# Txndc5 – Thioredoxin domain-containing protein 5, Mus musculus (entries 1 to 269 of 538)

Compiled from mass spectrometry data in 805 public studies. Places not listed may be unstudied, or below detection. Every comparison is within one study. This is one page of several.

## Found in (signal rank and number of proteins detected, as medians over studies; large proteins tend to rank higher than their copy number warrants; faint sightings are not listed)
cardiac endothelial cells | no. 44 of 2100 (1 study)
sublingual gland | no. 72 of 3900 (1 study)
Paneth cells (Mus musculus with Salmonella enterica) | no. 89 of 4600 (1 study)
Paneth cells | no. 99 of 4600 (1 study)
lung fibroblasts | no. 160 of 7100 (1 study)
lymph node fibroblastic reticular cells | no. 100 of 2800 (1 study)
large intestine | no. 180 of 7300 (1 study)
pericytes | no. 160 of 5000 (1 study)
proximal colon | no. 170 of 5900 (1 study)
calvarial osteoblasts | no. 170 of 4800 (1 study)
colon epithelium (Mus musculus with Citrobacter rodentium) | no. 190 of 6300 (1 study)
lacrimal gland | no. 98 of 1500 (1 study)
lineage-negative bone marrow cells | no. 170 of 4000 (1 study)
hepatoma cells | no. 250 of 8600 (1 study)
colon epithelial cells | no. 200 of 4700 (5 studies, 77 to 420)
skin fibroblasts | no. 210 of 5400 (1 study)
seminal vesicle | no. 77 of 560 (1 study)
late 1-cell embryo | no. 240 of 5200 (2 studies, 150 to 330)
pulmonary artery smooth muscle cells | no. 160 of 2200 (1 study)
colon | no. 190 of 3300 (12 studies, middle half 160 to 220)
pancreatic epithelial cells | no. 250 of 5400 (1 study)
late 2-cell embryo | no. 250 of 5200 (2 studies, 190 to 320)
immortalized macrophages | no. 250 of 4900 (1 study)
cecum | no. 240 of 4200 (1 study)
NCU10K cells | no. 220 of 3600 (1 study)
intestinal epithelial cells | no. 320 of 7300 (1 study)
MII oocytes | no. 230 of 3800 (4 studies, 160 to 300)
germinal vesicle oocytes | no. 240 of 3800 (2 studies, 210 to 270)
bone marrow inflammatory monocytes | no. 320 of 6700 (1 study)
colon secretory progenitor cells | no. 140 of 1100 (1 study)
tenocytes | no. 340 of 6200 (1 study)
primary hepatocytes | no. 310 of 4900 (2 studies, 150 to 470)
full-grown oocytes | no. 260 of 3200 (2 studies, 150 to 360)
cardiac outflow tract | no. 360 of 6200 (1 study)
lung adenocarcinoma cells | no. 340 of 5500 (1 study)
fetal liver HSPCs | no. 290 of 3800 (1 study)
1-cell embryo | no. 220 of 2000 (2 studies, 180 to 260)
3T3-L1 adipocytes | no. 260 of 3000 (1 study)
Hepa 1-6 cells | no. 390 of 6100 (2 studies, 360 to 410)
ileum | no. 200 of 1600 (3 studies, 160 to 350)
C2C12 myotubes | no. 310 of 3700 (4 studies, 81 to 670)
Renca cells | no. 150 of 920 (1 study)
primary myoblasts | no. 360 of 5000 (2 studies, 270 to 450)
ileum (Mus musculus with Schistosoma mansoni) | no. 170 of 1100 (1 study)
forepaw | no. 300 of 3500 (1 study)
intestine | no. 400 of 6000 (4 studies, 280 to 950)
NIH-3T3 cells | no. 340 of 4300 (9 studies, middle half 290 to 400)
intestinal dendritic cells | no. 120 of 580 (1 study)
distal colon | no. 400 of 6000 (1 study)
fibroblasts | no. 420 of 6400 (2 studies, 330 to 510)
periodontal ligament | no. 120 of 500 (1 study)
oocytes | no. 250 of 2000 (7 studies, 150 to 2500)
renal proximal tubule cells | no. 260 of 2000 (1 study)
astrocytes | no. 480 of 6800 (2 studies, 75 to 890)
Y1 cells | no. 340 of 3400 (1 study)
intestinal organoids | no. 400 of 4600 (3 studies, 340 to 440)
embryonic fibroblasts | no. 420 of 4800 (26 studies, middle half 220 to 590)
2-cell embryo | no. 260 of 1800 (2 studies, 230 to 290)
LM3 cells | no. 460 of 5800 (1 study)
somites | no. 530 of 7500 (1 study)
granulosa cells | no. 350 of 3200 (1 study)
metaphase II oocytes | no. 250 of 1600 (1 study)
anterior presomitic mesoderm | no. 540 of 7500 (1 study)
Hoxb8 progenitor cells | no. 440 of 4800 (1 study)
small intestine | no. 460 of 5200 (3 studies, 270 to 690)
bone marrow monocytes | no. 410 of 4100 (1 study)
ovary | no. 530 of 6900 (2 studies, 360 to 700)
oocytes and preimplantation embryos | no. 330 of 2600 (1 study)
posterior presomitic mesoderm | no. 580 of 7400 (1 study)
retinal progenitor cells | no. 470 of 4700 (1 study)
MIN6 cells | no. 510 of 5600 (2 studies, 280 to 740)
MutuDC cells | no. 540 of 6400 (1 study)
kidney medullary cells | no. 450 of 4200 (1 study)
jejunum | no. 470 of 4500 (4 studies, 320 to 480)
C2C12 myoblasts | no. 290 of 1700 (1 study)
embryo | no. 510 of 5400 (2 studies, 190 to 840)
pancreatic islets | no. 530 of 5700 (6 studies, 130 to 1000)
podocytes | no. 520 of 5500 (2 studies, 400 to 640)
pancreas | no. 590 of 7000 (3 studies, 520 to 720)
reprogrammed hepatocytes | no. 450 of 3800 (1 study)
RAW264.7 cells | no. 510 of 4900 (5 studies, 91 to 760)
submandibular gland | no. 460 of 3900 (1 study)
muscle satellite cells | no. 400 of 2700 (1 study)
spleen | no. 600 of 6100 (13 studies, middle half 420 to 940)
C2C12 cells | no. 600 of 6100 (2 studies, 430 to 780)
AML cells | no. 580 of 5600 (1 study)
pancreatic beta cells | no. 400 of 2700 (2 studies, 310 to 490)
colon absorptive progenitor cells | no. 320 of 1600 (1 study)
colon enterocytes | no. 310 of 1500 (1 study)
CT26 cells | no. 370 of 2100 (1 study)
mIMCD-3 cells | no. 580 of 5100 (2 studies, 440 to 720)
neural stem cells | no. 490 of 3600 (4 studies, 320 to 1500)
LLC cells | no. 610 of 5500 (1 study)
stomach | no. 740 of 7700 (3 studies, 570 to 1000)
4-cell embryo | no. 350 of 1700 (4 studies, 250 to 380)
peritoneal macrophages | no. 700 of 6800 (1 study)
small intestine epithelium | no. 560 of 4200 (2 studies, 540 to 570)
IMG microglial cells | no. 760 of 7700 (2 studies, 620 to 900)
MPC3 cells | no. 440 of 2500 (1 study)
mini-oocytes | no. 680 of 6000 (1 study)
preosteoclasts | no. 670 of 5600 (1 study)
B16-F10 cells | no. 770 of 7400 (1 study)
thoracic aorta | no. 800 of 7900 (1 study)
TtT/GF cells | no. 400 of 2000 (1 study)
macrophages | no. 670 of 5500 (2 studies, 500 to 840)
cortical cultures | no. 470 of 2700 (2 studies, 430 to 510)
back skin | no. 550 of 3600 (1 study)
colon (Mus musculus with Citrobacter rodentium) | no. 630 of 4700 (1 study)
KP-1 cells | no. 560 of 3600 (1 study)
aortic root | no. 460 of 2400 (1 study)
superior mesenteric artery | no. 460 of 2400 (1 study)
liver | no. 630 of 4500 (97 studies, middle half 500 to 860)
immortalized bone marrow-derived macrophages | no. 630 of 4400 (5 studies, 570 to 1100)
pancreatic cancer cells | no. 800 of 7100 (1 study)
cochlea | no. 340 of 1300 (1 study)
gonadal adipose tissue | no. 780 of 6400 (1 study)
cortical cultures (Mus musculus with Human alphaherpesvirus 1) | no. 620 of 4100 (1 study)
prostate | no. 540 of 3100 (2 studies, 390 to 690)
forearm bone | no. 780 of 6400 (1 study)
head | no. 740 of 5800 (1 study)
lung | no. 690 of 5000 (21 studies, middle half 560 to 900)
epididymal white adipose tissue | no. 680 of 4800 (5 studies, 440 to 1100)
nucleus pulposus | no. 640 of 4300 (1 study)
Pfa1 cells | no. 630 of 4100 (1 study)
8-cell embryo | no. 430 of 1900 (4 studies, 390 to 710)
bloodstream-form parasites (Trypanosoma brucei brucei with Mus musculus) | no. 720 of 5300 (1 study)
femur | no. 610 of 3700 (2 studies, 440 to 770)
colonic mucus | no. 390 of 1500 (1 study)
pelvis | no. 780 of 6100 (1 study)
tendon | no. 540 of 3000 (2 studies, 510 to 580)
GT1-7 cells | no. 610 of 3700 (1 study)
dorsal root ganglion | no. 900 of 7900 (3 studies, 860 to 1400)
hematopoietic stem cells | no. 730 of 5100 (2 studies, 440 to 1000)
J774A.1 cells | no. 810 of 5900 (1 study)
bone marrow-derived dendritic cells (Mus musculus with Murine coronavirus) | no. 530 of 2600 (1 study)
hepatocytes | no. 670 of 3900 (5 studies, 50 to 930)
splenic red pulp macrophages | no. 850 of 6400 (1 study)
aorta | no. 560 of 2800 (6 studies, 470 to 790)
skin | no. 550 of 2600 (4 studies, 310 to 1000)
tear fluid | no. 390 of 1300 (2 studies, 300 to 480)
blood progenitor cells | no. 990 of 8300 (1 study)
BV-2 cells | no. 850 of 6000 (5 studies, 630 to 1600)
Th2 cells | no. 930 of 7200 (2 studies, 890 to 980)
cultured microglia | no. 920 of 7000 (1 study)
iKras PDAC cells | no. 790 of 5100 (1 study)
liver-recruited macrophages | no. 750 of 4600 (1 study)
spinal cord stem cell cultures | no. 780 of 4900 (1 study)
liver endothelial cells | no. 720 of 4100 (1 study)
spinal cord macrophages | no. 1000 of 8400 (1 study)
cortical astrocytes | no. 710 of 3900 (2 studies, 390 to 1000)
muscle stem cells | no. 880 of 5900 (2 studies, 800 to 950)
Ba/F3 cells | no. 810 of 4900 (3 studies, 710 to 880)
Hoxb8-derived macrophages | no. 840 of 5100 (2 studies, 570 to 1100)
neuroblastoma tumor | no. 1100 of 8200 (2 studies, 960 to 1200)
intestinal villus | no. 380 of 1000 (1 study)
dentate gyrus | no. 810 of 4700 (1 study)
gonadal white adipose tissue | no. 380 of 1000 (1 study)
activated T cells | no. 560 of 2300 (1 study)
alveolar type 2 cells | no. 730 of 3700 (1 study)
calvaria | no. 800 of 4600 (1 study)
hippocampal neurons | no. 1000 of 7300 (2 studies)
lens | no. 660 of 3100 (2 studies, 460 to 870)
glomeruli | no. 1200 of 9700 (1 study)
AML12 cells | no. 780 of 4100 (3 studies, 490 to 1400)
cerebral microvessels | no. 590 of 2300 (1 study)
intestinal crypt (Paneth cell-enriched) | no. 390 of 1000 (1 study)
neural progenitor cells | no. 840 of 4600 (2 studies, 580 to 1100)
pancreatic ductal adenocarcinoma xenograft (Homo sapiens with Mus musculus) | no. 660 of 2800 (1 study)
blood plasma | no. 470 of 1400 (2 studies, 79 to 870)
testis | no. 930 of 5500 (8 studies, middle half 650 to 1300)
spinal cord neural stem cells | no. 920 of 5400 (1 study)
subcutaneous white adipose tissue | no. 980 of 6100 (3 studies, 720 to 1000)
hematopoietic progenitor cells | no. 1000 of 6600 (1 study)
small cell lung cancer cells | no. 960 of 5700 (1 study)
forebrain | no. 1100 of 7600 (1 study)
B16 cells | no. 950 of 5600 (1 study)
mesangial cells | no. 750 of 3500 (1 study)
spleen B cells | no. 980 of 5900 (2 studies, 960 to 1000)
MEF cells | no. 920 of 5100 (1 study)
gastric epithelial cells | no. 850 of 4400 (1 study)
sciatic nerve | no. 950 of 5500 (6 studies, 450 to 1900)
RAW264.7 cells (Mus musculus with Streptococcus suis) | no. 690 of 2800 (1 study)
lung tumor | no. 930 of 5000 (2 studies, 750 to 1100)
kidney glomerulus | no. 1200 of 8800 (1 study)
KPK cells | no. 800 of 3700 (1 study)
activated B cells | no. 1200 of 7800 (2 studies, 700 to 1600)
cancer-associated fibroblasts | no. 990 of 5500 (1 study)
spermatogonia | no. 1000 of 5900 (2 studies, 890 to 1200)
B cells | no. 1000 of 6000 (3 studies, 920 to 1800)
sperm | no. 880 of 4200 (3 studies, 360 to 910)
thymus | no. 1200 of 7800 (3 studies, 1200 to 1800)
colon crypt stem cells | no. 550 of 1600 (1 study)
intestinal crypts | no. 840 of 3800 (2 studies, 750 to 920)
peritoneal exudate cells | no. 940 of 4700 (1 study)
visceral adipose tissue | no. 1100 of 6300 (2 studies, 1000 to 1200)
hepatocellular carcinoma tumor | no. 460 of 1100 (1 study)
gonadal white adipocytes | no. 1200 of 7600 (1 study)
small mesenteric artery | no. 450 of 1100 (1 study)
peritoneal mast cells | no. 950 of 4700 (1 study)
tail tendon | no. 670 of 2300 (1 study)
gastruloids | no. 990 of 5000 (1 study)
glomerulus | no. 1000 of 5100 (4 studies, 860 to 1500)
bone marrow-derived dendritic cells | no. 760 of 2900 (2 studies, 600 to 920)
paw skin | no. 1200 of 6900 (2 studies, 780 to 1600)
γδT17 cells | no. 1100 of 6100 (1 study)
pancreatic cancer organoids | no. 1000 of 5100 (1 study)
mammary tumor cells | no. 770 of 2800 (2 studies, 760 to 770)
cortico-hippocampal neurons | no. 910 of 3800 (1 study)
bone marrow-derived macrophages | no. 880 of 3600 (13 studies, middle half 750 to 1000)
embryonic cerebral cortex | no. 1200 of 6200 (2 studies, 1100 to 1200)
RIL-175 cells | no. 660 of 1900 (1 study)
diaphragm | no. 1200 of 6100 (1 study)
CLU177 cells | no. 970 of 4100 (1 study)
lung neutrophils | no. 940 of 3800 (1 study)
neocortex | no. 1100 of 5100 (1 study)
CD4+ T cells | no. 1300 of 7100 (7 studies, 820 to 2300)
ML-1 cells | no. 1300 of 7000 (1 study)
embryo head | no. 1300 of 7400 (1 study)
forebrain excitatory neurons | no. 1100 of 4700 (1 study)
EpH4 cells | no. 660 of 1800 (1 study)
subcutaneous adipose tissue | no. 1200 of 6200 (2 studies)
trachea | no. 560 of 1300 (1 study)
Pfa1 embryonic fibroblasts | no. 680 of 1900 (1 study)
LSK hematopoietic stem and progenitor cells | no. 620 of 1500 (1 study)
mast cells | no. 1300 of 6600 (1 study)
morula | no. 790 of 2400 (4 studies, 640 to 1100)
kidney | no. 1100 of 4800 (26 studies, middle half 970 to 1400)
cytotoxic T cells | no. 1300 of 6600 (5 studies, 940 to 1800)
embryonic stem cells | no. 1200 of 5000 (24 studies, middle half 940 to 1700)
preCFU-E bone marrow progenitors | no. 1100 of 4400 (1 study)
E0771 cells | no. 1300 of 6000 (1 study)
circle of Willis | no. 1000 of 4000 (1 study)
tibialis anterior muscle | no. 910 of 3000 (1 study)
osteoclasts | no. 990 of 3400 (1 study)
muscle-tendon junction | no. 990 of 3400 (1 study)
aortic arch | no. 750 of 1900 (2 studies, 500 to 1000)
muscle | no. 1000 of 3500 (2 studies, 760 to 1300)
middle cerebral artery | no. 560 of 1100 (1 study)
feces (microbial community with Mus musculus) | no. 480 of 750 (1 study)
MH22a cells | no. 1400 of 6300 (1 study)
T-cell blasts | no. 1100 of 4100 (1 study)
bEnd.3 cells | no. 1300 of 5300 (2 studies, 1200 to 1400)
cortical neurons (Mus musculus with West Nile virus) | no. 1200 of 4800 (1 study)
Hoxb8-FL cells | no. 910 of 2600 (1 study)
brain endothelial cells | no. 1300 of 4900 (4 studies, 980 to 1500)
bone marrow neutrophils | no. 1100 of 3400 (3 studies, 370 to 2200)
cortical neurons | no. 1300 of 5500 (7 studies, 910 to 2300)
bone marrow | no. 1200 of 4400 (4 studies, 930 to 1500)
mixed forebrain culture | no. 1100 of 3300 (1 study)
type II pneumocytes | no. 740 of 1600 (1 study)
bone marrow pro/pre-B cells | no. 1200 of 4200 (1 study)
cortical thymic epithelial cells | no. 1000 of 2900 (1 study)
lung tumor-derived cells | no. 800 of 1800 (1 study)
spleen T cells | no. 1100 of 3300 (1 study)
preMegE bone marrow progenitors | no. 1200 of 4200 (1 study)
lymph node T cells | no. 1600 of 7000 (1 study)
blastocyst | no. 1200 of 4300 (4 studies, 1000 to 1600)
glomerular endothelial cells | no. 1200 of 4000 (1 study)
adipose tissue | no. 1500 of 6500 (1 study)
nucleus accumbens | no. 1400 of 5400 (1 study)
Neuro-2a cells | no. 1400 of 5200 (4 studies, 1200 to 1800)
liver sinusoidal endothelial cells | no. 1600 of 6500 (1 study)
BMA3.1A7 cells | no. 1400 of 5500 (1 study)
urine | no. 700 of 1300 (2 studies, 420 to 980)
neural retina | no. 1600 of 6200 (2 studies, 1500 to 1600)
CD8+ T cells | no. 1600 of 6500 (15 studies, middle half 1400 to 2300)
skeletal muscle | no. 1200 of 3700 (10 studies, middle half 920 to 1600)
pre-B cells | no. 1100 of 3000 (2 studies, 860 to 1400)
bone marrow-derived macrophages (Mus musculus with Mycobacterium avium) | no. 950 of 2100 (1 study)